**PPP1R14B (Protein phosphatase 1 regulatory subunit 14B), Homo sapiens [Q96C90] (entries 1 to 208 of 625)**

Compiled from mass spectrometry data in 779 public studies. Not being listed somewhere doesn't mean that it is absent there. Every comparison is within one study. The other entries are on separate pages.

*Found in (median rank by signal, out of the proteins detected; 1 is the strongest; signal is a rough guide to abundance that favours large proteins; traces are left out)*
epithelial cells [no. 190 of 2900 (1 study)]
SU-DIPGXIII cells [no. 250 of 2600 (1 study)]
QBI-293 cells [no. 490 of 7000 (1 study)]
RCC4 cells [no. 480 of 6300 (1 study)]
kidney endothelial cells [no. 580 of 8500 (1 study)]
EBC-1 cells [no. 470 of 5000 (2 studies, 300 to 640)]
lung endothelial cells [no. 700 of 8500 (1 study)]
brain endothelial cells [no. 740 of 8500 (1 study)]
aortic endothelial cells [no. 750 of 8600 (1 study)]
HEK293T cells (Homo sapiens with Severe acute respiratory syndrome coronavirus 2) [no. 590 of 5200 (1 study)]
cardiac endothelial cells [no. 750 of 8400 (1 study)]
OPM-2 cells [no. 740 of 8100 (1 study)]
liver endothelial cells [no. 790 of 8400 (1 study)]
H1975 cells [no. 480 of 3000 (1 study)]
aortic smooth muscle cells [no. 650 of 5300 (1 study)]
prostate cancer cells [no. 710 of 5800 (2 studies, 620 to 790)]
blood outgrowth endothelial cells [no. 860 of 8300 (1 study)]
HMEC-1 cells [no. 540 of 3300 (1 study)]
ES-2 cells [no. 670 of 4800 (1 study)]
MDA-MB-436 cells [no. 420 of 1600 (1 study)]
endometrium [no. 670 of 4000 (1 study)]
OSU-CLL cells [no. 310 of 840 (1 study)]
iPSC-derived midbrain dopaminergic neurons [no. 880 of 6800 (2 studies, 670 to 1100)]
glioblastoma cells [no. 910 of 7200 (3 studies, 900 to 4600)]
fibroblasts [no. 740 of 4700 (3 studies, 690 to 3800)]
adipose-derived stem cells [no. 610 of 3100 (1 study)]
bone marrow mesenchymal progenitor cells [no. 640 of 3500 (1 study)]
SK-N-BE(2)-C cells [no. 770 of 4700 (1 study)]
AMO-1 cells [no. 810 of 5300 (1 study)]
OVCAR-8 cells [no. 880 of 6000 (3 studies, 840 to 1700)]
myotubes [no. 680 of 3500 (2 studies, 560 to 790)]
HUVEC-CS cells [no. 900 of 5900 (1 study)]
LP-1 cells [no. 1100 of 8100 (1 study)]
HEK293A cells [no. 780 of 4400 (1 study)]
RPE1 cells [no. 750 of 3800 (4 studies, 520 to 3300)]
kidney organoids [no. 720 of 3500 (1 study)]
SK-BR-3 cells [no. 920 of 5600 (3 studies, 870 to 2900)]
tumor interstitial fluid [no. 580 of 2200 (1 study)]
jejunal mucosa [no. 990 of 6400 (1 study)]
pancreatic cancer cell lines [no. 740 of 3500 (1 study)]
A1847 cells [no. 840 of 4400 (1 study)]
SK-MEL-239 cells [no. 880 of 4700 (1 study)]
Huh7 cells (Homo sapiens with Poliovirus) [no. 550 of 1800 (1 study)]
NT2-D1 cells [no. 920 of 4800 (1 study)]
telencephalic organoids [no. 1000 of 5900 (1 study)]
cultured adipocytes [no. 1100 of 6000 (1 study)]
Huh7 cells (Homo sapiens with Zika virus) [no. 580 of 1800 (1 study)]
endothelial colony forming cells [no. 1300 of 8300 (1 study)]
blastocyst [no. 1100 of 5800 (1 study)]
melanoma tumor [no. 740 of 2700 (1 study)]
dental pulp stem cells [no. 940 of 4400 (1 study)]
BeWo b30 cells [no. 900 of 4000 (1 study)]
NT2 cells [no. 1100 of 6100 (2 studies, 260 to 2000)]
testicular peritubular cells [no. 740 of 2600 (2 studies, 560 to 910)]
MCF7-TR cells [no. 520 of 1300 (1 study)]
jejunal enteroids [no. 1200 of 6700 (1 study)]
HPAC cells [no. 970 of 4300 (2 studies, 800 to 1100)]
bone marrow mesenchymal stromal cells [no. 1100 of 5800 (1 study)]
H292 cells [no. 630 of 1700 (1 study)]
T24 cells [no. 1200 of 6100 (2 studies, 64 to 2300)]
lymphoma cell lines [no. 1500 of 9100 (1 study)]
A549-ACE2 cells (Homo sapiens with Severe acute respiratory syndrome-related coronavirus) [no. 1200 of 5700 (1 study)]
DKFZ-BT40 cells [no. 1200 of 5600 (1 study)]
MD55A3 cells [no. 1400 of 7700 (1 study)]
MelJuSo cells [no. 1100 of 5000 (2 studies, 750 to 1500)]
OVSAHO cells [no. 1100 of 5000 (1 study)]
H1688 cells [no. 750 of 2200 (1 study)]
SQ20B cells [no. 920 of 3200 (1 study)]
LPS141 cells [no. 1300 of 6600 (1 study)]
IGROV1 cells [no. 1200 of 5200 (1 study)]
synovial fibroblasts [no. 1000 of 4100 (2 studies, 600 to 1500)]
Huh7 xenograft tumor (Homo sapiens with Mus musculus) [no. 1100 of 4400 (1 study)]
SK-MEL-2 cells [no. 1300 of 6600 (1 study)]
SK-MEL-147 cells [no. 1500 of 8000 (1 study)]
skin fibroblasts [no. 1100 of 4400 (7 studies, 770 to 3500)]
Merkel cell carcinoma xenograft tumor (Homo sapiens with Mus musculus) [no. 1800 of 11000 (1 study)]
SK-OV-3 cells [no. 1100 of 3900 (3 studies, 710 to 1500)]
Jurkat cells [no. 1400 of 6700 (10 studies, middle half 930 to 2100)]
lateral ganglionic eminence [no. 480 of 770 (1 study)]
KURAMOCHI cells [no. 1200 of 5100 (1 study)]
Ramos cells [no. 1300 of 5500 (4 studies, 810 to 2000)]
PC-3 cells [no. 1500 of 6900 (7 studies, 900 to 2900)]
dorsal subventricular zone [no. 490 of 770 (1 study)]
microglia [no. 1500 of 7200 (1 study)]
BJ-5ta cells [no. 1400 of 6400 (1 study)]
frontal lobe [no. 970 of 3000 (1 study)]
DLD-1 cells [no. 1300 of 5600 (6 studies, 510 to 2800)]
colorectal cancer organoids [no. 1400 of 6400 (1 study)]
menstrual blood-derived mesenchymal stem cells [no. 640 of 1300 (1 study)]
pluripotent stem cell-derived neurons [no. 1200 of 4100 (1 study)]
BE(2)-C cells [no. 1100 of 3500 (1 study)]
mobilized peripheral blood CD34+ cells [no. 1700 of 8300 (1 study)]
medial ganglionic eminence [no. 510 of 760 (1 study)]
bronchial epithelial cells (Homo sapiens with Severe acute respiratory syndrome coronavirus 2) [no. 1400 of 5400 (1 study)]
BT-474 cells [no. 1400 of 5800 (4 studies, 690 to 2300)]
Hs 766T cells [no. 970 of 2700 (1 study)]
leukemic stem/progenitor cells [no. 1700 of 7800 (1 study)]
A2780 cells [no. 1500 of 6100 (4 studies, 1100 to 2100)]
cerebellar cortex [no. 530 of 790 (1 study)]
coronary artery endothelial cells [no. 1200 of 3900 (4 studies, 410 to 2200)]
NCI-H1975 cells [no. 1700 of 7900 (1 study)]
umbilical vein endothelial cells [no. 1400 of 5400 (5 studies, 750 to 1500)]
AsPC-1 cells [no. 1200 of 4000 (3 studies, 970 to 3100)]
bronchial epithelial cells (Homo sapiens with Severe acute respiratory syndrome-related coronavirus) [no. 1400 of 5400 (1 study)]
HPDE cells [no. 970 of 2500 (1 study)]
HL-60 cells [no. 1400 of 5400 (5 studies, 1300 to 3100)]
induced pluripotent stem cells [no. 1700 of 7700 (12 studies, middle half 1400 to 2500)]
alveolar type 2 epithelial cells [no. 990 of 2600 (1 study)]
LUHMES cells [no. 1300 of 4700 (2 studies, 1000 to 1700)]
LGG275 astrocytoma cells [no. 1400 of 5300 (1 study)]
RKO cells [no. 1700 of 7300 (3 studies, 1500 to 4800)]
skin organoid epidermis [no. 1700 of 7100 (1 study)]
neuroblastoma cells [no. 780 of 1600 (1 study)]
KGN cells [no. 1300 of 4100 (3 studies, 1000 to 2000)]
NIH:OVCAR-3 cells [no. 1400 of 4900 (1 study)]
Caki-1 cells [no. 1200 of 3400 (1 study)]
striatum [no. 580 of 840 (1 study)]
myoblasts [no. 1000 of 2700 (2 studies, 860 to 1200)]
RPTEC/TERT1 cells [no. 1300 of 4000 (1 study)]
MM.1S cells [no. 1500 of 5600 (8 studies, middle half 780 to 3000)]
hepatic progenitor cells [no. 1200 of 3400 (1 study)]
bronchial epithelial cells [no. 1200 of 3600 (2 studies, 1100 to 1400)]
CaOV3 cells [no. 1500 of 5000 (1 study)]
HMC3 cells [no. 1800 of 8100 (2 studies, 1200 to 2500)]
KG-1a cells [no. 1600 of 6000 (1 study)]
HUVEC [no. 1600 of 6300 (6 studies, 770 to 2900)]
UM-UC-3 cells [no. 1500 of 5200 (1 study)]
WM-266-4 cells [no. 1000 of 2500 (1 study)]
NCI-H292 cells [no. 1600 of 6000 (1 study)]
A549 cells (Homo sapiens with Severe acute respiratory syndrome coronavirus 2) [no. 1300 of 4100 (2 studies)]
MOLM-13 cells [no. 1500 of 4800 (4 studies, 510 to 3100)]
RPMI-8226 cells [no. 1700 of 6200 (2 studies, 790 to 2500)]
A375 cells [no. 1600 of 5900 (12 studies, middle half 1400 to 1900)]
SUM159PT cells [no. 1600 of 5500 (5 studies, 880 to 2800)]
MCF10A cells [no. 1600 of 5600 (9 studies, middle half 1000 to 2600)]
IMR-90 cells [no. 1900 of 7500 (1 study)]
OCI-AML3 cells [no. 1400 of 4300 (3 studies, 1000 to 3000)]
MCF-7 cells [no. 1400 of 4200 (25 studies, middle half 1100 to 2400)]
CFPAC-1 cells [no. 1000 of 2300 (1 study)]
myoblasts (Homo sapiens with Zika virus) [no. 1200 of 3300 (1 study)]
U2OS cells [no. 1800 of 6700 (10 studies, middle half 980 to 3500)]
MFM223 and MDA-MB-231 cells [no. 1800 of 6900 (1 study)]
A375R cells [no. 1600 of 5600 (1 study)]
iPSC-derived cardiomyocyte differentiation culture [no. 1400 of 4400 (1 study)]
melanoma [no. 1900 of 7300 (3 studies, 1400 to 4900)]
mature monocyte-derived dendritic cells (Homo sapiens with human herpesvirus 1) [no. 1300 of 3800 (1 study)]
K562 cells [no. 1700 of 5700 (15 studies, middle half 1200 to 2500)]
brain microvascular endothelial cells [no. 1500 of 4900 (5 studies, 1000 to 2800)]
HEK293T cells [no. 1600 of 5300 (33 studies, middle half 800 to 2000)]
trophectoderm stem cells [no. 1200 of 3000 (1 study)]
cardiac organoids [no. 1400 of 3900 (1 study)]
colorectal tumor [no. 1800 of 6600 (2 studies, 1600 to 2000)]
iPSC-derived midbrain progenitor cells [no. 1800 of 6700 (1 study)]
mature monocyte-derived dendritic cells [no. 1400 of 3800 (1 study)]
ERα-CALUX cells [no. 1500 of 4700 (1 study)]
JHOC-5 cells [no. 1600 of 5100 (1 study)]
mesenchymal stem cells [no. 1800 of 6300 (3 studies, 1600 to 3800)]
CD8+ CAR-T cells [no. 1800 of 6400 (1 study)]
THP-1 cells (Homo sapiens with Mycobacterium marinum) [no. 1200 of 3100 (1 study)]
dermal lymphatic endothelial cells [no. 1500 of 4600 (1 study)]
dermal interstitial fluid [no. 810 of 1300 (1 study)]
NCI-H660 cells [no. 2200 of 9500 (1 study)]
22Rv1 cells [no. 1600 of 5200 (7 studies, 560 to 4500)]
HEK293 cells [no. 1800 of 6000 (35 studies, middle half 920 to 2300)]
head and neck squamous cell carcinoma tumor [no. 2200 of 9200 (1 study)]
induced neurons [no. 2100 of 8700 (2 studies, 970 to 3300)]
HFF-1 cells [no. 1700 of 5400 (3 studies, 1100 to 2800)]
MIA PaCa-2 cells [no. 1600 of 5100 (9 studies, middle half 1300 to 2700)]
colon organoids [no. 2000 of 7500 (1 study)]
HBEC3-KT cells [no. 1600 of 4600 (1 study)]
monocyte-derived mature dendritic cells (Homo sapiens with Human alphaherpesvirus 1) [no. 1400 of 3900 (1 study)]
monocyte-derived mature dendritic cells [no. 1500 of 3900 (1 study)]
esophagus [no. 1400 of 3400 (3 studies, 770 to 2400)]
LN-18 cells [no. 1100 of 2300 (1 study)]
PL45 cells [no. 1200 of 2500 (1 study)]
SH-SY5Y cells [no. 2000 of 7000 (11 studies, middle half 1400 to 3400)]
cortical neurons [no. 1100 of 2200 (1 study)]
SUIT-2 cells [no. 1200 of 2500 (1 study)]
BxPC-3 cells [no. 1100 of 2400 (1 study)]
medulloblastoma [no. 2100 of 7700 (2 studies, 1200 to 2900)]
ChiPS4 cells [no. 1500 of 3900 (1 study)]
gingiva [no. 910 of 1400 (1 study)]
N/TERT keratinocytes [no. 1600 of 4700 (1 study)]
brain organoids (Homo sapiens with Oropouche virus) [no. 1700 of 5200 (1 study)]
H9 embryonic stem cells [no. 1600 of 4600 (1 study)]
double-positive cells [no. 1800 of 5800 (1 study)]
THP-1 macrophages [no. 1700 of 4800 (6 studies, 900 to 2600)]
internal thoracic artery endothelial cells [no. 1300 of 3000 (1 study)]
HEL cells [no. 1800 of 5500 (1 study)]
mature monocyte-derived dendritic cells (Homo sapiens with human herpesvirus 2) [no. 1500 of 3800 (1 study)]
NCI-H2030 cells [no. 1800 of 5600 (2 studies, 1500 to 2200)]
A549 cells (Homo sapiens with Influenza B virus) [no. 1800 of 5300 (1 study)]
WPMY-1 cells [no. 1400 of 3100 (1 study)]
organotypic epidermis [no. 2000 of 6700 (1 study)]
HaCaT cells [no. 1800 of 5300 (6 studies, 420 to 4000)]
monocyte-derived mature dendritic cells (Homo sapiens with Human alphaherpesvirus 2) [no. 1500 of 3900 (1 study)]
SUIT-2.028 cells [no. 1000 of 1700 (1 study)]
SK-HEP-1 cells [no. 1500 of 3600 (1 study)]
imBMEP-A cells [no. 1500 of 3500 (1 study)]
epidermis of skin equivalent [no. 1500 of 3700 (1 study)]
BT40 cells [no. 1700 of 4600 (1 study)]
MO3.13 cells [no. 1100 of 1800 (2 studies, 930 to 1200)]
bone marrow mesenchymal stem cells [no. 1300 of 2900 (2 studies, 630 to 2100)]
U251 cells [no. 1900 of 5400 (3 studies, 1700 to 3300)]
HAP1 cells [no. 2000 of 6400 (9 studies, middle half 1200 to 2600)]
endothelial cells [no. 1700 of 4300 (1 study)]
oral squamous cell carcinoma [no. 1700 of 4600 (1 study)]
cerebral organoids [no. 2000 of 6100 (5 studies, 1200 to 3600)]